## ZEAMMB73_Zm00001d031168, Glycine-rich RNA-binding protein 2 in Zea mays [B6STA5]

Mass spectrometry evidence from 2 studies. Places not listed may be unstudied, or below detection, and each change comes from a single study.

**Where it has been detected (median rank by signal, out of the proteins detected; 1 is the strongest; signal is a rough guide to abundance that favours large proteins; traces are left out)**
• leaf (Zea mays with Bipolaris maydis): rank 180 of 680 (1 study)

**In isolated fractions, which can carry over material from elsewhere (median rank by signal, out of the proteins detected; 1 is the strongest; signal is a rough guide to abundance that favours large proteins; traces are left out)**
• leaf, depleted of abundant proteins: rank 280 of 2100 (1 study)

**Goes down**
• drought (10 days) vs well-watered, in inbred B73 — RuBisCO-depleted leaf extracts of maize inbred B73 — 2.3-fold (n=3)